**Central carbon metabolites in AMPK-knockout mouse bone marrow-derived macrophages after 12 h of LPS**

Bone marrow-derived macrophages from AMPK-knockout mice were stimulated with bacterial lipopolysaccharide (LPS) for 12 hours and compared with unstimulated knockout cells. A targeted panel of glycolytic, pentose phosphate, TCA cycle and nucleotide cofactor metabolites was measured. AMPK is a kinase that senses cellular energy status through the AMP/ATP ratio. LPS acts through TLR4 and shifts macrophage metabolism toward glycolysis. The study does not say which AMPK subunit was deleted.

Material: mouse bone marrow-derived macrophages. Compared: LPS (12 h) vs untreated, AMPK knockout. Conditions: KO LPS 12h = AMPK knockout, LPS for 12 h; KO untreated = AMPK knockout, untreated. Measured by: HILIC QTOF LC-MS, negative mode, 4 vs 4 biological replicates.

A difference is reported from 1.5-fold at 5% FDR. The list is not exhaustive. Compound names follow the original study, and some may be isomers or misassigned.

Of 18 compounds tested, 5 were higher and none lower in “KO LPS 12h” than in “KO untreated”.

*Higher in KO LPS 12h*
Phosphoenolpyruvic acid [39x]
2-Phosphoglyceric acid or 3-Phosphoglyceric acid [3.9x]
NADH [1.9x]
Sedoheptulose 7-phosphate [1.9x]
Acetyl-CoA [1.8x]

Phosphoenolpyruvate shows by far the largest rise, and 2/3-phosphoglycerate is also up; both sit just upstream of pyruvate kinase in glycolysis. Sedoheptulose 7-phosphate, a pentose phosphate pathway intermediate, and acetyl-CoA increase more modestly.